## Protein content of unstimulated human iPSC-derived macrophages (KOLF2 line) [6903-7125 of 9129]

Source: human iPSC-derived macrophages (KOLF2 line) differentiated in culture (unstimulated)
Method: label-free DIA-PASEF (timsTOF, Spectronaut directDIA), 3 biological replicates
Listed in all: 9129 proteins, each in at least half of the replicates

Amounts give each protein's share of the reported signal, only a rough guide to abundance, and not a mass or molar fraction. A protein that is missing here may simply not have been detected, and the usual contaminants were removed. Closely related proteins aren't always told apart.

| gene | protein | abundance (ppm) |
| --- | --- | --- |
| DHX34 | Probable ATP-dependent RNA helicase DHX34 | 7.4 |
| WIPF2 | WAS/WASL-interacting protein family member 2 | 7.4 |
| MAF | Transcription factor Maf | 7.4 |
| C2orf76 | UPF0538 protein C2orf76 | 7.4 |
| CFAP43 | Cilia- and flagella-associated protein 43 | 7.4 |
| EPC1 | Enhancer of polycomb homolog 1 | 7.4 |
| EVA1B | Protein eva-1 homolog B | 7.4 |
| UBN1 | Ubinuclein-1 | 7.4 |
| PILRA | Paired immunoglobulin-like type 2 receptor alpha | 7.3 |
| NUDT10 | Diphosphoinositol polyphosphate phosphohydrolase 3-alpha | 7.3 |
| CXCL12 | Stromal cell-derived factor 1 | 7.3 |
| SNTB1 | Beta-1-syntrophin | 7.3 |
| NDUFAF1 | Complex I intermediate-associated protein 30, mitochondrial | 7.3 |
| ZNF280D | Zinc finger protein 280D | 7.3 |
| HEATR6 | HEAT repeat-containing protein 6 | 7.3 |
| DYNLT3 | Dynein light chain Tctex-type 3 | 7.3 |
| MBD4 | Methyl-CpG-binding domain protein 4 | 7.3 |
| SUDS3 | Sin3 histone deacetylase corepressor complex component SDS3 | 7.3 |
| NAA38 | N-alpha-acetyltransferase 38, NatC auxiliary subunit | 7.3 |
| PIEZO1 | Piezo-type mechanosensitive ion channel component 1 | 7.3 |
| CHTF18 | Chromosome transmission fidelity protein 18 homolog | 7.3 |
| PRKAB2 | 5'-AMP-activated protein kinase subunit beta-2 | 7.3 |
| VASH1 | Tubulinyl-Tyr carboxypeptidase 1 | 7.3 |
| FAM168A | Protein FAM168A | 7.3 |
| SETD3 | Actin-histidine N-methyltransferase | 7.3 |
| C3orf49 | Putative uncharacterized protein C3orf49 | 7.3 |
| UBE3B | Ubiquitin-protein ligase E3B | 7.3 |
| TDO2 | Tryptophan 2,3-dioxygenase | 7.3 |
| GINS3 | DNA replication complex GINS protein PSF3 | 7.3 |
| PIK3CB | Phosphatidylinositol 4,5-bisphosphate 3-kinase catalytic subunit beta isoform | 7.3 |
| TARS3 | Threonine--tRNA ligase 2, cytoplasmic | 7.3 |
| SDE2 | Splicing regulator SDE2 | 7.3 |
| HLTF | Helicase-like transcription factor | 7.3 |
| AREL1 | Apoptosis-resistant E3 ubiquitin protein ligase 1 | 7.2 |
| EBI3 | Interleukin-27 subunit beta | 7.2 |
| P2RX1 | P2X purinoceptor 1 | 7.2 |
| SPPL2B | Signal peptide peptidase-like 2B | 7.2 |
| CDK17 | Cyclin-dependent kinase 17 | 7.2 |
| EYA3 | Protein phosphatase EYA3 | 7.2 |
| ALKBH1 | Nucleic acid dioxygenase ALKBH1 | 7.2 |
| FRG1 | Protein FRG1 | 7.2 |
| CYP27B1 | 25-hydroxyvitamin D-1 alpha hydroxylase, mitochondrial | 7.2 |
| HERPUD2 | Homocysteine-responsive endoplasmic reticulum-resident ubiquitin-like domain member 2 protein | 7.2 |
| RHBDD3 | Rhomboid domain-containing protein 3 | 7.2 |
| KIF3A | Kinesin-like protein KIF3A | 7.2 |
| COA8 | Cytochrome c oxidase assembly factor 8 | 7.2 |
| CCNL1 | Cyclin-L1 | 7.2 |
| CASP10 | Caspase-10 | 7.2 |
| NEK4 | Serine/threonine-protein kinase Nek4 | 7.2 |
| MORF4L2 | Mortality factor 4-like protein 2 | 7.2 |
| RMI2 | RecQ-mediated genome instability protein 2 | 7.2 |
| TLK2 | Serine/threonine-protein kinase tousled-like 2 | 7.2 |
| CLASRP | CLK4-associating serine/arginine rich protein | 7.2 |
| ST14 | Suppressor of tumorigenicity 14 protein | 7.2 |
| SENP6 | Sentrin-specific protease 6 | 7.2 |
| CCNT1 | Cyclin-T1 | 7.2 |
| INO80 | Chromatin-remodeling ATPase INO80 | 7.2 |
| KAT7 | Histone acetyltransferase KAT7 | 7.2 |
| FLRT3 | Leucine-rich repeat transmembrane protein FLRT3 | 7.2 |
| PAQR7 | Membrane progestin receptor alpha | 7.2 |
| MRS2 | Magnesium transporter MRS2 homolog, mitochondrial | 7.2 |
| PBLD | Phenazine biosynthesis-like domain-containing protein | 7.2 |
| BLOC1S5 | Biogenesis of lysosome-related organelles complex 1 subunit 5 | 7.2 |
| EPC2 | Enhancer of polycomb homolog 2 | 7.2 |
| EHMT2 | Histone-lysine N-methyltransferase EHMT2 | 7.2 |
| COPZ2 | Coatomer subunit zeta-2 | 7.2 |
| ARHGEF12 | Rho guanine nucleotide exchange factor 12 | 7.2 |
| EMP3 | Epithelial membrane protein 3 | 7.1 |
| AGPAT2 | 1-acyl-sn-glycerol-3-phosphate acyltransferase beta | 7.1 |
| CRTC3 | CREB-regulated transcription coactivator 3 | 7.1 |
| STRADA | STE20-related kinase adapter protein alpha | 7.1 |
| BHLHE41 | Class E basic helix-loop-helix protein 41 | 7.1 |
| TRAK2 | Trafficking kinesin-binding protein 2 | 7.1 |
| PYROXD1 | Pyridine nucleotide-disulfide oxidoreductase domain-containing protein 1 | 7.1 |
| KATNIP | Katanin-interacting protein | 7.1 |
| CTNNAL1 | Alpha-catulin | 7.1 |
| ARL6IP4 | ADP-ribosylation factor-like protein 6-interacting protein 4 | 7.1 |
| RFFL | E3 ubiquitin-protein ligase rififylin | 7.1 |
| UCKL1 | Uridine-cytidine kinase-like 1 | 7.1 |
| TP53BP2 | Apoptosis-stimulating of p53 protein 2 | 7.1 |
| ICA1 | Islet cell autoantigen 1 | 7.1 |
| IFNAR1 | Interferon alpha/beta receptor 1 | 7.1 |
| FAM177A1 | Protein FAM177A1 | 7.1 |
| HIVEP3 | Transcription factor HIVEP3 | 7.1 |
| TNIK | TRAF2 and NCK-interacting protein kinase | 7.1 |
| CD70 | CD70 antigen | 7.1 |
| TDRD3 | Tudor domain-containing protein 3 | 7.1 |
| TRIM46 | Tripartite motif-containing protein 46 | 7.1 |
| SOWAHC | Ankyrin repeat domain-containing protein SOWAHC | 7.1 |
| STRBP | Spermatid perinuclear RNA-binding protein | 7.1 |
| POLR2M | DNA-directed RNA polymerase II subunit GRINL1A | 7.1 |
| COL4A1 | Collagen alpha-1(IV) chain | 7.1 |
| HLA-DQA1 | HLA class II histocompatibility antigen, DQ alpha 1 chain | 7.1 |
| SH3RF1 | E3 ubiquitin-protein ligase SH3RF1 | 7.1 |
| SLC12A6 | Solute carrier family 12 member 6 | 7.1 |
| TSPYL1 | Testis-specific Y-encoded-like protein 1 | 7.1 |
| CEP170B | Centrosomal protein of 170 kDa protein B | 7.1 |
| BTBD10 | BTB/POZ domain-containing protein 10 | 7.1 |
| CEPT1 | Choline/ethanolaminephosphotransferase 1 | 7.1 |
| CEP55 | Centrosomal protein of 55 kDa | 7.1 |
| GTF2H2 | General transcription factor IIH subunit 2 | 7.1 |
| HDAC8 | Histone deacetylase 8 | 7 |
| PGS1 | CDP-diacylglycerol--glycerol-3-phosphate 3-phosphatidyltransferase, mitochondrial | 7 |
| PRMT7 | Protein arginine N-methyltransferase 7 | 7 |
| FAT4 | Protocadherin Fat 4 | 7 |
| BCAR1 | Breast cancer anti-estrogen resistance protein 1 | 7 |
| SVIP | Small VCP/p97-interacting protein | 7 |
| ARR3 | Arrestin-C | 7 |
| NDST1 | Bifunctional heparan sulfate N-deacetylase/N-sulfotransferase 1 | 7 |
| REV3L | DNA polymerase zeta catalytic subunit | 7 |
| DERL2 | Derlin-2 | 7 |
| TEPSIN | AP-4 complex accessory subunit Tepsin | 7 |
| C1GALT1C1 | C1GALT1-specific chaperone 1 | 7 |
| FLVCR2 | Choline/ethanolamine transporter FLVCR2 | 7 |
| CHD8 | Chromodomain-helicase-DNA-binding protein 8 | 7 |
| ST7 | Suppressor of tumorigenicity 7 protein | 7 |
| TNFSF13 | Tumor necrosis factor ligand superfamily member 13 | 7 |
| INO80C | INO80 complex subunit C | 7 |
| SUSD6 | Sushi domain-containing protein 6 | 7 |
| TSPAN13 | Tetraspanin-13 | 7 |
| HTD2 | Hydroxyacyl-thioester dehydratase type 2, mitochondrial | 7 |
| MAP4K5 | Mitogen-activated protein kinase kinase kinase kinase 5 | 7 |
| LZTR1 | Leucine-zipper-like transcriptional regulator 1 | 7 |
| CDK9 | Cyclin-dependent kinase 9 | 7 |
| ZC2HC1A | Zinc finger C2HC domain-containing protein 1A | 7 |
| ABHD4 | (Lyso)-N-acylphosphatidylethanolamine lipase | 7 |
| IFRD1 | Interferon-related developmental regulator 1 | 7 |
| MARVELD1 | MARVEL domain-containing protein 1 | 7 |
| KLHL6 | Kelch-like protein 6 | 7 |
| EMSY | BRCA2-interacting transcriptional repressor EMSY | 7 |
| PHF21A | PHD finger protein 21A | 7 |
| KATNB1 | Katanin p80 WD40 repeat-containing subunit B1 | 7 |
| CHMP7 | Charged multivesicular body protein 7 | 7 |
| CFB | Complement factor B | 7 |
| PARP16 | Protein mono-ADP-ribosyltransferase PARP16 | 7 |
| PEX11G | Peroxisomal membrane protein 11C | 7 |
| FAM83B | Protein FAM83B | 6.9 |
| KIF23 | Kinesin-like protein KIF23 | 6.9 |
| LDHAL6B | L-lactate dehydrogenase A-like 6B | 6.9 |
| TXLNB | Beta-taxilin | 6.9 |
| MED28 | Mediator of RNA polymerase II transcription subunit 28 | 6.9 |
| TPRG1L | Tumor protein p63-regulated gene 1-like protein | 6.9 |
| PITPNC1 | Cytoplasmic phosphatidylinositol transfer protein 1 | 6.9 |
| WNK3 | Serine/threonine-protein kinase WNK3 | 6.9 |
| ORC4 | Origin recognition complex subunit 4 | 6.9 |
| KLHDC4 | Kelch domain-containing protein 4 | 6.9 |
| PKIB | cAMP-dependent protein kinase inhibitor beta | 6.9 |
| MTG2 | Mitochondrial ribosome-associated GTPase 2 | 6.9 |
| BTBD1 | BTB/POZ domain-containing protein 1 | 6.9 |
| FBH1 | F-box DNA helicase 1 | 6.9 |
| TNIP3 | TNFAIP3-interacting protein 3 | 6.9 |
| SUPT3H | Transcription initiation protein SPT3 homolog | 6.9 |
| IL4R | Interleukin-4 receptor subunit alpha | 6.9 |
| FPR3 | N-formyl peptide receptor 3 | 6.9 |
| ANKRD22 | Ankyrin repeat domain-containing protein 22 | 6.9 |
| CLSTN1 | Calsyntenin-1 | 6.9 |
| AGO3 | Protein argonaute-3 | 6.9 |
| PNMA2 | Paraneoplastic antigen Ma2 | 6.9 |
| SFMBT2 | Scm-like with four MBT domains protein 2 | 6.9 |
| HACD4 | Very-long-chain (3R)-3-hydroxyacyl-CoA dehydratase 4 | 6.9 |
| NCAPD3 | Condensin-2 complex subunit D3 | 6.9 |
| WDR24 | GATOR2 complex protein WDR24 | 6.9 |
| POLE | DNA polymerase epsilon catalytic subunit A | 6.9 |
| C1orf43 | Protein C1orf43 | 6.9 |
| DPH2 | 2-(3-amino-3-carboxypropyl)histidine synthase subunit 2 | 6.9 |
| PDLIM3 | PDZ and LIM domain protein 3 | 6.8 |
| MAPRE3 | Microtubule-associated protein RP/EB family member 3 | 6.8 |
| FBXO2 | F-box only protein 2 | 6.8 |
| HLA-F | HLA class I histocompatibility antigen, alpha chain F | 6.8 |
| SARAF | Store-operated calcium entry-associated regulatory factor | 6.8 |
| POMK | Protein O-mannose kinase | 6.8 |
| STIM2 | Stromal interaction molecule 2 | 6.8 |
| RRAS2 | Ras-related protein R-Ras2 | 6.8 |
| CUL9 | Cullin-9 | 6.8 |
| CSNK1G1 | Casein kinase I isoform gamma-1 | 6.8 |
| FGD5 | FYVE, RhoGEF and PH domain-containing protein 5 | 6.8 |
| NKAPD1 | Uncharacterized protein NKAPD1 | 6.8 |
| HLX | H2.0-like homeobox protein | 6.8 |
| ZNF687 | Zinc finger protein 687 | 6.8 |
| AMIGO2 | Amphoterin-induced protein 2 | 6.8 |
| TMEM168 | Transmembrane protein 168 | 6.8 |
| SETD9 | SET domain-containing protein 9 | 6.8 |
| METTL25 | Probable methyltransferase-like protein 25 | 6.8 |
| UTP11 | Probable U3 small nucleolar RNA-associated protein 11 | 6.8 |
| HACE1 | E3 ubiquitin-protein ligase HACE1 | 6.8 |
| ERAP2 | Endoplasmic reticulum aminopeptidase 2 | 6.8 |
| CCNL2 | Cyclin-L2 | 6.8 |
| REM1 | GTP-binding protein REM 1 | 6.8 |
| CCDC186 | Coiled-coil domain-containing protein 186 | 6.8 |
| RGN | Regucalcin | 6.7 |
| CHI3L1 | Chitinase-3-like protein 1 | 6.7 |
| FHDC1 | FH2 domain-containing protein 1 | 6.7 |
| UGGT2 | UDP-glucose:glycoprotein glucosyltransferase 2 | 6.7 |
| SLC2A1 | Solute carrier family 2, facilitated glucose transporter member 1 | 6.7 |
| BEND7 | BEN domain-containing protein 7 | 6.7 |
| CCDC18 | Coiled-coil domain-containing protein 18 | 6.7 |
| KMT2D | Histone-lysine N-methyltransferase 2D | 6.7 |
| POLRMT | DNA-directed RNA polymerase, mitochondrial | 6.7 |
| HLA-DPB1 | HLA class II histocompatibility antigen, DP beta 1 chain | 6.7 |
| ALG6 | Dolichyl pyrophosphate Man9GlcNAc2 alpha-1,3-glucosyltransferase | 6.7 |
| COL8A1 | Collagen alpha-1(VIII) chain | 6.7 |
| ANAPC10 | Anaphase-promoting complex subunit 10 | 6.7 |
| SEL1L3 | Protein sel-1 homolog 3 | 6.7 |
| NFKBIL1 | NF-kappa-B inhibitor-like protein 1 | 6.7 |
| CAP2 | Adenylyl cyclase-associated protein 2 | 6.7 |
| NOL7 | U3 small nucleolar RNA-associated protein NOL7 | 6.7 |
| NAALAD2 | N-acetylated-alpha-linked acidic dipeptidase 2 | 6.7 |
| WDR19 | WD repeat-containing protein 19 | 6.7 |
| NEO1 | Neogenin | 6.7 |
| ZER1 | Protein zer-1 homolog | 6.7 |
| LBH | Protein LBH | 6.7 |
| CLEC16A | Protein CLEC16A | 6.7 |
| IFI27L2 | Interferon alpha-inducible protein 27-like protein 2 | 6.7 |
| TBC1D8 | TBC1 domain family member 8 | 6.7 |
| HSPA4L | Heat shock 70 kDa protein 4L | 6.7 |
| RUNDC1 | RUN domain-containing protein 1 | 6.7 |
| AURKB | Aurora kinase B | 6.7 |
| FGD6 | FYVE, RhoGEF and PH domain-containing protein 6 | 6.7 |
| SNX15 | Sorting nexin-15 | 6.7 |
| WWP1 | NEDD4-like E3 ubiquitin-protein ligase WWP1 | 6.7 |
| FAM135A | Protein FAM135A | 6.7 |
| ZNF185 | Zinc finger protein 185 | 6.6 |
| PBK | Lymphokine-activated killer T-cell-originated protein kinase | 6.6 |